UBX domain-containing protein (LOC100812325), Glycine max

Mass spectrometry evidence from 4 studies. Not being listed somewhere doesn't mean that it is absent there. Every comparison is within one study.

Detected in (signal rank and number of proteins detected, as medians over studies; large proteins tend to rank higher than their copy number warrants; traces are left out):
- seed: no. 930 of 3500 (1 study)
- alternative protein food: no. 1600 of 4300 (1 study)
- root: no. 3100 of 5500 (1 study)
- leaf: no. 3800 of 7200 (1 study)